# Sus scrofa ESAM – Endothelial cell adhesion molecule

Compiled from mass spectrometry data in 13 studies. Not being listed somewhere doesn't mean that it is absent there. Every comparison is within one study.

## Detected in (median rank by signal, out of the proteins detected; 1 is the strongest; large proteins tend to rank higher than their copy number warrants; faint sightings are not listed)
• lung [#750 of 4600 (1 study)]
• glomerulus [#610 of 1400 (1 study)]
• blood plasma [#540 of 1000 (1 study)]
• lung lower lobe [#1100 of 3200 (1 study)]
• lung [#1300 of 4200 (2 studies, 920 to 1600)]
• lung upper lobe [#1200 of 2900 (1 study)]
• left ventricle [#1900 of 5000 (1 study)]
• right ventricle [#2000 of 5000 (1 study)]
• endometrium [#2100 of 5100 (1 study)]
• left atrium [#2400 of 5200 (1 study)]
• right atrium [#2400 of 5200 (1 study)]
• heart left ventricle [#2300 of 3500 (1 study)]
• pancreas [#3900 of 6900 (1 study)]
• liver [#3700 of 5600 (1 study)]
• anterior pituitary cells [#4400 of 6400 (1 study)]

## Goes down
• 6 months vs 0 months old, large-body Lijiang pigs, in longissimus dorsi muscle of large-body Lijiang pigs: 3.3-fold (n=3)
• 6 months vs 0 months old, small-body Lijiang pigs, in longissimus dorsi muscle of small-body Lijiang pigs: 2.2-fold (n=3)